**Tc00.1047053508461.410 (T-complex protein 1 subunit eta) in Trypanosoma cruzi**

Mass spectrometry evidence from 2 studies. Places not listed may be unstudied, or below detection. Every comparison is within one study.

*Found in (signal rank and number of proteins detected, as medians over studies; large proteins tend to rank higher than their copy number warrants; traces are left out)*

* amastigotes  no. 280 of 4700 (1 study)
* cultured cells  no. 190 of 1900 (1 study)
* cultured cells  no. 220 of 1900 (1 study)
* trypomastigotes  no. 430 of 3400 (1 study)
* epimastigotes  no. 830 of 7500 (1 study)